## S-adenosylmethionine synthase isoform type-1 (Mat1a) in Mus musculus

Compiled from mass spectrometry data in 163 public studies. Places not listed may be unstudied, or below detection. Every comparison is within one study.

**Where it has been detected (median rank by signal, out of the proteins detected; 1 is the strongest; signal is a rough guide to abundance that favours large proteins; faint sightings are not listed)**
liver: no. 76 of 4300 (99 studies, middle half 56 to 120)
primary hepatocytes: no. 220 of 4900 (2 studies, 200 to 240)
hepatocytes: no. 260 of 3900 (5 studies, 54 to 630)
pancreas: no. 690 of 7000 (3 studies, 600 to 1100)
MIN6 cells: no. 1000 of 8300 (1 study)
quadriceps muscle: no. 1100 of 4000 (1 study)
pancreatic islets: no. 1400 of 5700 (6 studies, 800 to 1900)
oocytes: no. 1100 of 3600 (2 studies, 790 to 1500)
mini-oocytes: no. 1500 of 6000 (1 study)
colon (Mus musculus with Citrobacter rodentium): no. 1300 of 4700 (1 study)
late 2-cell embryo: no. 1400 of 5200 (2 studies, 1300 to 1400)
late 1-cell embryo: no. 1500 of 5200 (2 studies)
MII oocytes: no. 1500 of 5200 (2 studies, 1400 to 1500)
full-grown oocytes: no. 1200 of 3200 (2 studies, 980 to 1400)
subcutaneous adipose tissue: no. 1700 of 6200 (2 studies, 1600 to 1700)
visceral adipose tissue: no. 2000 of 6300 (2 studies, 1800 to 2100)
liver-recruited macrophages: no. 1700 of 4600 (1 study)
pancreatic epithelial cells: no. 2000 of 5400 (1 study)
morula: no. 1900 of 4300 (2 studies, 1800 to 2000)
1-cell embryo: no. 1400 of 2500 (1 study)
oocytes and preimplantation embryos: no. 1500 of 2600 (1 study)
alveolar type 2 cells: no. 1800 of 3700 (1 study)
Th17 cells: no. 1800 of 3100 (1 study)
epididymal white adipose tissue: no. 2700 of 5900 (2 studies, 2400 to 2900)
liver sinusoidal endothelial cells: no. 2800 of 6500 (1 study)
blood myeloid cells: no. 2700 of 6000 (1 study)
hypothalamus: no. 3500 of 6000 (1 study)
stomach: no. 4100 of 7700 (1 study)
lung: no. 3900 of 6600 (9 studies, middle half 3300 to 4400)
kidney: no. 4000 of 7000 (2 studies)
neuroblastoma tumor: no. 4600 of 8200 (2 studies, 4000 to 5100)
brown adipose tissue: no. 5100 of 7900 (1 study)
embryonic fibroblasts: no. 5700 of 8800 (1 study)

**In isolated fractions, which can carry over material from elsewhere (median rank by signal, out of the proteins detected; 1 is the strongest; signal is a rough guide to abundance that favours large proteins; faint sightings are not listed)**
liver, cytoplasm: no. 32 of 6600 (1 study)
liver, extracellular matrix: no. 28 of 2800 (1 study)
liver, membranes: no. 46 of 3500 (1 study)
primary hepatocytes, culture medium: no. 60 of 2900 (1 study)
liver, post-nuclear supernatant: no. 82 of 3800 (1 study)
liver, extracellular vesicles: no. 49 of 1400 (1 study)
liver, nuclear extract: no. 200 of 6500 (1 study)
67NR cells, extracellular vesicles: no. 120 of 510 (1 study)
Melan-A cells, extracellular vesicles: no. 150 of 830 (1 study)
primary hepatocytes, insoluble fraction: no. 380 of 2200 (1 study)
liver, nucleus: no. 430 of 2800 (1 study)
cultured cancer cell lines, extracellular vesicles: no. 320 of 1400 (1 study)
liver, pericentric heterochromatin: no. 450 of 2100 (1 study)
hepatocytes, culture medium: no. 370 of 1400 (1 study)
liver, mitochondria: no. 530 of 2300 (4 studies, 370 to 670)

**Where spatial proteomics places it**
cytoplasm: liver

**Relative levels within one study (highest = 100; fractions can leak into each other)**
liver 100, telencephalon 35, lung 34, heart 34, down to spleen 28
liver 100, brain 8, kidney 8
4-cell embryo 100, late 2-cell embryo 91, MII oocytes 90, late 1-cell embryo 89, down to blastocyst 29
liver 100, brain 8, kidney 6
liver 100, lung 1, heart 1, stomach 1, down to spleen 1
fractions of neural stem cells: cytosol 100, whole 35
fractions of 4T1 cells: small extracellular vesicles 100, large extracellular vesicles 8, 2800 g pellet 6

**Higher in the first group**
5 days after Trypanosoma brucei brucei infection vs before infection, in haptoglobin-knockout mice, in blood plasma of haptoglobin-knockout mice: quantified only in Hp-/-, infected (n=4)
wild-type LSD1 rescue vs Lsd1 knockout, in mouse CCE embryonic stem cells: 1.3× (n=4)
Apc/Smad4 intestinal cancer cachexia vs wild-type littermates, males, in liver of C57BL/6N-background mice: 1.4× (n=2)
SEKI melanoma xenograft cachexia vs tumour-free controls, females, in liver of BALB/c nude mice: 1.4× (n=2)
SEKI melanoma xenograft cachexia vs tumour-free controls, males, in liver of BALB/c nude mice: 2.3× (n=2)
NPLC0393 vs no NPLC0393, both with CCl4, in liver of male C57BL/6 mice: 1.4× (n=3)
high-fat diet vs chow diet, both vehicle-treated, in liver tissue of adult male C57BL/6N mice on a high-fat diet vs liver tissue of adult male C57BL/6N mice on a chow diet: 1.8× (n=3)
4 weeks vs 1 week of age, in liver of C57BL/6J mice: 1.9× (n=10)
Suox knockout vs wild type, in liver of mice: 1.6× (n=5)
C26 tumour-bearing cachexia vs PBS control, both vehicle-treated, in liver of adult male CD2F1 mice: 2.6× (n=4)
long-acting glucagon analogue vs vehicle, chow diet, in liver of mice: 2.8× (n=4)
HCC recurrence vs no recurrence, in distant normal liver tissue of mice with hepatocellular carcinoma: 1.9× (n=7)
postnatal day 5 vs day 2, in oocytes isolated from mouse ovaries: 4.3× (n=6)
postnatal day 10 vs day 5, in oocytes isolated from mouse ovaries: 2.5× (n=6)

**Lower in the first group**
blastocyst vs full-grown oocyte, in blastocysts from C57BL/6J female x PWK/PhJ male mice, cultured in vitro from 8-cell embryos vs full-grown oocytes of C57BL/6J female mice: quantified only in Full-grown oocyte (n=2)
Lsd1 knockout vs wild type, in mouse CCE embryonic stem cells: 1.3× (n=4)
DEN-induced tumor vs saline-treated liver, in mitochondria isolated from liver of adult C3H/HeJ mice: 2.3× (n=8)
DEN-induced tumor vs nontumor tissue of DEN-treated mice, in mitochondria isolated from liver of adult C3H/HeJ mice: 1.8× (n=9)
hepatocyte-specific HyD-LIR-Venus expression (Alb-Cre) vs HyD-LIR flox/flox control without Cre, in livers of 5-week-old HyD-LIR flox/flox mice: 2.3×
MYC-driven hepatocellular carcinoma (MYC on) vs normal liver (MYC off), in liver of LAP-tTA/tetO-MYC mice: 17× (n=9)
hepatocyte Tsc1 knockout with RagA GTP vs wild type, in livers of adult female mice after 24 h fasting: 1.4× (n=4)
high-fat diet with ethanol in drinking water vs untreated, in peptidisc membrane protein library from liver of mice: 3.2× (n=3)
hepatocyte-specific Atg7 knockout vs control, in cytoplasmic fraction of livers from 3-month-old C57BL/6 mice: 3.3×
4F mini-oocytes (day 21) vs in vivo fully grown oocytes, in oocyte-like cells (mini-oocytes) induced in culture from mouse embryonic stem cells vs fully grown oocytes collected from ovaries of mice: 1.7× (n=3)

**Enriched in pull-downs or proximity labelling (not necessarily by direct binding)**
GR ChIP vs IgG ChIP, low-fat diet, in anti-GR chromatin pull-downs from liver of mice on a low-fat diet vs anti-IgG chromatin pull-downs from liver of mice on a low-fat diet: 2.3× (n=3)
GR ChIP vs IgG ChIP, high-fat diet, in anti-GR chromatin pull-downs from liver of mice on a high-fat diet vs anti-IgG chromatin pull-downs from liver of mice on a high-fat diet: 3.3× (n=3)
TRF2 ChIP vs IgG ChIP, in ChIP pull-downs of crosslinked chromatin from mouse liver: 2.3× (n=4)
probe 3ha-labelled enrichment vs no-probe control, in streptavidin enrichments from pieces of mouse liver incubated with clickable probes: 2.5× (n=6)

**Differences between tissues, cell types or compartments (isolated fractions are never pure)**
kidney vs liver, in Mus musculus ribosomes: quantified only in Liver (n=4)
kidney vs liver, ZT4, in Mus musculus nuclear extract: 190× lower (n=3)
kidney vs liver, ZT7, in Mus musculus nuclear extract: quantified only in Liver ZT7 (n=3)
kidney vs liver, ZT10, in Mus musculus nuclear extract: 390× lower (n=3)
liver vs kidney, in Mus musculus: 3.4× higher (n=4)
liver vs brain, in Mus musculus: 12× higher (n=2)
lung vs liver, in Mus musculus membranes: quantified only in Liver untreated (n=3)
lung vs liver, ZT7, in Mus musculus nuclear extract: 87× lower (n=3)
lung vs liver, ZT10, in Mus musculus nuclear extract: 360× lower (n=3)
nucleus vs whole cell input, in mouse neural stem cells: quantified only in whole cell input (n=4)
nucleus vs cytosol, in mouse neural stem cells: quantified only in cytosol (n=4)

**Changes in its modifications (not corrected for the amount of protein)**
S96 phosphorylation (Q91X83): long-acting glucagon analogue vs vehicle, chow diet, in liver of mice: 2.6× higher (n=4)